**Rnf10 E3 ubiquitin-protein ligase RNF10, Mus musculus**

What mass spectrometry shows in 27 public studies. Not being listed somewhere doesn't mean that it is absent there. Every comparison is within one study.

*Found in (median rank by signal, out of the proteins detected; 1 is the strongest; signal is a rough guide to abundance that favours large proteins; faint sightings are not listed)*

- primary neurons  #1800 of 9200 (1 study)
- reticulocytes  #1300 of 2500 (1 study)
- embryonic stem cells  #3200 of 6400 (3 studies, 2600 to 4300)
- Th2 cells  #3400 of 7200 (1 study)
- embryonic fibroblasts  #4200 of 9000 (1 study)
- liver  #3600 of 6400 (4 studies, 1500 to 6200)
- Ba/F3 cells  #3100 of 4900 (1 study)
- CD8+ T cells  #4300 of 7900 (1 study)
- immortalized bone marrow-derived macrophages  #3500 of 5100 (1 study)
- blood progenitor cells  #4700 of 8300 (1 study)
- IMG microglial cells  #5300 of 8300 (1 study)
- cortical neurons  #5200 of 7700 (2 studies, 4800 to 5500)
- hepatoma cells  #5500 of 8600 (1 study)
- kidney  #6900 of 11000 (1 study)
- brain  #7200 of 11000 (1 study)

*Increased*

- activated vs naive — primary B cells from mouse lymph nodes — quantified only in Activated control (n=3)
- TLR9 ligand added vs none, in wild-type B cells stimulated with anti-IgM and anti-CD40 — splenic CD23+ B cells from mice, purified and stimulated in vitro — 1.4× (n=4)
- CD3/CD28 activation for 24 h vs non-stimulated, empty vector — primary CD4+ T cells from mice transduced with an empty vector — 1.5× (n=4)
- CD3/CD28 activation for 48 h vs non-stimulated, empty vector — primary CD4+ T cells from mice transduced with an empty vector — 1.6× (n=4)
- hepatocyte Tsc1 knockout vs wild type — livers of adult female mice after 24 h fasting — 1.4× (n=4)
- hepatocyte Tsc1 knockout with RagA GTP vs wild type — livers of adult female mice after 24 h fasting — 1.4× (n=4)
- 32 °C vs 37 °C, both in 350 mOsm/l medium — quiescent primary lung fibroblasts from mice, grown to confluence in culture — 1.6× (n=2)

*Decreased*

- Eif4a1 knockout vs wild type — splenic B cells from Cd23-cre mice activated for 24 h on CD40L-expressing feeder cells with IL-4 — quantified only in Control (n=3)
- quizartinib (24 h) vs untreated — mouse Ba/F3 cells expressing FLT3-ITD with the insertion in the juxtamembrane domain — 3.5× (n=4)
- quizartinib (24 h) vs untreated — mouse Ba/F3 cells expressing FLT3-ITD with the insertion in the tyrosine kinase domain — 2.1× (n=4)
- CYLD-deficient vs wild-type, day 3 of reprogramming — mouse embryonic fibroblasts and early iPSC colonies during reprogramming with Yamanaka factors — 2.3× (n=3)
- mTOR inhibitor (24 h) vs untreated — mouse E14 embryonic stem cells — 3.6× (n=3)

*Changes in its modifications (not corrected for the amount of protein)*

- S41 phosphorylation (Q3UIW5): quizartinib (24 h) vs untreated — mouse Ba/F3 cells expressing FLT3-ITD with the insertion in the juxtamembrane domain — 1.7× lower (n=4)